**Monofunctional riboflavin biosynthesis protein RIBA 3, chloroplastic (RIBA3) in Arabidopsis thaliana**

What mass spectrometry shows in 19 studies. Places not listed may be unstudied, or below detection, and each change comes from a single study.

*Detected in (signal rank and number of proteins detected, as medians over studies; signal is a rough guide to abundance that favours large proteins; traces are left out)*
- leaf: no. 1200 of 3100 (3 studies, 910 to 1800)
- shoot: no. 1900 of 4800 (2 studies, 1400 to 2400)
- whole plant: no. 2200 of 5600 (4 studies, 1600 to 6300)
- seedling (Arabidopsis thaliana with Actinacidiphila bryophytorum): no. 1600 of 2400 (1 study)
- seedling (Arabidopsis thaliana with Actinacidiphila cocklensis): no. 1600 of 2400 (1 study)
- seedling: no. 2400 of 5000 (8 studies, middle half 2000 to 2700)
- rosette: no. 2200 of 3800 (3 studies, 1600 to 2700)

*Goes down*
- seedlings of Arabidopsis thaliana Col-0 | gun1-101 clpc1 double mutant (20 days) vs wild type (11 days) | 1.7× (n=3)
- shoots of 14-day-old Arabidopsis thaliana seedlings grown on MS Gelzan plates | proUBQ10::sfGFP-MfnG (OMY-producing) vs wild type | 1.9× (n=3)
- Arabidopsis thaliana plants | nitrogen starvation vs control with nitrogen, in atg8 nine-gene mutant | 1.8× (n=4)